Arabidopsis thaliana Peptidyl-prolyl cis-trans isomerase CYP95 (CYP95)

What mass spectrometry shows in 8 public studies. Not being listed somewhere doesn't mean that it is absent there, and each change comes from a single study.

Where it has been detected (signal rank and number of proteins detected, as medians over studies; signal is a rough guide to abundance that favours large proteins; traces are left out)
seedling	rank 3000 of 5800 (1 study)
whole plant	rank 4500 of 10000 (1 study)

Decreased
Arabidopsis thaliana Col-0 plants; nitrogen starvation vs control with nitrogen: 1.9x (n=4)
Arabidopsis thaliana plants; nitrogen starvation vs control with nitrogen, in atg7 knockout: 2.6x (n=4)
Arabidopsis thaliana plants; nitrogen starvation vs control with nitrogen, in atg8 nine-gene mutant: 2.7x (n=4)

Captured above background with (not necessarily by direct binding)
anti-GFP pull-downs from 5-day-old Arabidopsis thaliana seedlings; TML-AP-2μ-linker-GFP pull-down vs Col-0 control pull-down: 10x (n=3)
streptavidin pull-downs from 10-day-old Arabidopsis thaliana seedlings; ACINUS-TurboID vs TurboID-YFP control: 34x (n=3)
streptavidin pull-downs from 10-day-old Arabidopsis thaliana seedlings; ACINUSΔRSB-TurboID vs TurboID-YFP control: 2.3x (n=3)
streptavidin pull-downs from 10-day-old Arabidopsis thaliana seedlings; PININ-TurboID vs TurboID-YFP control: 20x (n=3)
streptavidin pull-downs from 10-day-old Arabidopsis thaliana seedlings; SR45-TurboID vs TurboID-YFP control: 50x (n=3)
anti-GFP pull-downs from nucleus-enriched extracts of 10-day-old Arabidopsis thaliana seedlings; ACINUS-VENUS-TurboID pull-down vs YFP-TurboID control pull-down: quantified only in ACINUS bait (n=3)
streptavidin pull-downs from biotin-treated Arabidopsis thaliana seedlings expressing TurboID fusions; RSB-TurboID pull-down vs YFP-TurboID control: 75x (n=3)

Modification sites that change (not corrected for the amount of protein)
S389 and/or S393 phosphorylation (Q8RWY7): Arabidopsis thaliana suspension cell cultures; phosphite vs phosphate-starved: 5.4x higher (n=3)
S389 and/or S393 phosphorylation (Q8RWY7): Arabidopsis thaliana suspension cell cultures; phosphate vs phosphite: 15x lower (n=3)
S471 phosphorylation (Q8RWY7): Arabidopsis thaliana suspension cell cultures; phosphate vs phosphate-starved: quantified only in starved (n=4)
S471 phosphorylation (Q8RWY7): Arabidopsis thaliana suspension cell cultures; phosphite vs phosphate-starved: 4.9x higher (n=3)
S479 phosphorylation (Q8RWY7): Arabidopsis thaliana suspension cell cultures; phosphite vs phosphate-starved: 3.6x higher (n=3)
S479 phosphorylation (Q8RWY7): Arabidopsis thaliana suspension cell cultures; phosphate vs phosphite: 7.5x lower (n=3)
S496 phosphorylation (Q8RWY7): Arabidopsis thaliana suspension cell cultures; phosphate vs phosphate-starved: 32x lower (n=4)
S498 phosphorylation (Q8RWY7): Arabidopsis thaliana suspension cell cultures; phosphate vs phosphate-starved: 32x lower (n=4)
S546 phosphorylation (Q8RWY7): Arabidopsis thaliana suspension cell cultures; phosphate vs phosphate-starved: 4.6x lower (n=4)
S546 phosphorylation (Q8RWY7): Arabidopsis thaliana suspension cell cultures; phosphate vs phosphite: 7.2x lower (n=3)
S548 phosphorylation (Q8RWY7): Arabidopsis thaliana suspension cell cultures; phosphate vs phosphate-starved: 3.4x lower (n=4)
S548 phosphorylation (Q8RWY7): Arabidopsis thaliana suspension cell cultures; phosphate vs phosphite: 6.9x lower (n=3)
S555 phosphorylation (Q8RWY7): Arabidopsis thaliana suspension cell cultures; phosphate vs phosphate-starved: 3.1x lower (n=4)
S630 phosphorylation (Q8RWY7): Arabidopsis thaliana suspension cell cultures; phosphate vs phosphate-starved: 13x lower (n=4)
S630 phosphorylation (Q8RWY7): Arabidopsis thaliana suspension cell cultures; phosphate vs phosphite: 17x lower (n=3)
S632 phosphorylation (Q8RWY7): Arabidopsis thaliana suspension cell cultures; phosphate vs phosphate-starved: 11x lower (n=4)
S632 phosphorylation (Q8RWY7): Arabidopsis thaliana suspension cell cultures; phosphate vs phosphite: 12x lower (n=3)
S643 and/or S645 phosphorylation (Q8RWY7): Arabidopsis thaliana suspension cell cultures; phosphate vs phosphate-starved: 5.1x lower (n=4)
S696 phosphorylation (Q8RWY7): Arabidopsis thaliana suspension cell cultures; phosphate vs phosphate-starved: 3.6x lower (n=4)
S696 phosphorylation (Q8RWY7): Arabidopsis thaliana suspension cell cultures; phosphate vs phosphite: 6.7x lower (n=3)
S698 phosphorylation (Q8RWY7): Arabidopsis thaliana suspension cell cultures; phosphate vs phosphite: 7x lower (n=3)
S702 phosphorylation (Q8RWY7): Arabidopsis thaliana suspension cell cultures; phosphate vs phosphite: 5.4x lower (n=3)
S742 phosphorylation (Q8RWY7): Arabidopsis thaliana suspension cell cultures; phosphate vs phosphate-starved: 2.7x lower (n=4)
S744 and/or S746 phosphorylation (Q8RWY7): Arabidopsis thaliana suspension cell cultures; phosphate vs phosphite: 2.2x lower (n=3)
S757 phosphorylation (Q8RWY7): Arabidopsis thaliana suspension cell cultures; phosphate vs phosphate-starved: 6x lower (n=4)
S759 phosphorylation (Q8RWY7): Arabidopsis thaliana suspension cell cultures; phosphite vs phosphate-starved: 3.2x higher (n=3)
S759 phosphorylation (Q8RWY7): Arabidopsis thaliana suspension cell cultures; phosphate vs phosphite: 8x lower (n=3)
S765 phosphorylation (Q8RWY7): Arabidopsis thaliana suspension cell cultures; phosphite vs phosphate-starved: 8.4x higher (n=3)
T695 phosphorylation (Q8RWY7): Arabidopsis thaliana suspension cell cultures; phosphite vs phosphate-starved: 4x higher (n=3)
T695 phosphorylation (Q8RWY7): Arabidopsis thaliana suspension cell cultures; phosphate vs phosphite: 8.5x lower (n=3)